== SCO2494, Pyruvate, phosphate dikinase, Streptomyces coelicolor ==

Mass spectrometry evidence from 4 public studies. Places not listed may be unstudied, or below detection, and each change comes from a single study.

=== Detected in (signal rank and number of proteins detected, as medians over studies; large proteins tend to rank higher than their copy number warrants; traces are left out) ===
  cultured cells: #660 of 1900 (4 studies, 200 to 760)

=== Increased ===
  41 h vs 29 h after inoculation (after vs before phosphate depletion) [mycelium of Streptomyces coelicolor M145 from batch fermentations]: 7.7× (n=3)
  65 h vs 33 h after inoculation (after vs before phosphate depletion) [mycelium of Streptomyces coelicolor M1152 from batch fermentations]: 4.6× (n=3)
  strain 2H1A vs wild type [Streptomyces coelicolor colonies grown on SFM agar]: 2.9× (n=3)
  strain 2H1I vs wild type [Streptomyces coelicolor colonies grown on SFM agar]: 2.1× (n=3)
  strain 8H1B vs wild type [Streptomyces coelicolor colonies grown on SFM agar]: 5× (n=3)
  strain 9H1A vs wild type [Streptomyces coelicolor colonies grown on SFM agar]: 2.4× (n=3)
  strain 9H1B vs wild type [Streptomyces coelicolor colonies grown on SFM agar]: 4.9× (n=3)

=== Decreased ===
  atrA overexpression vs empty vector, both in scbA deletion strain, 27 h [Streptomyces coelicolor A3(2) scbA deletion strains grown on solid 79NG medium]: 1.6× (n=3)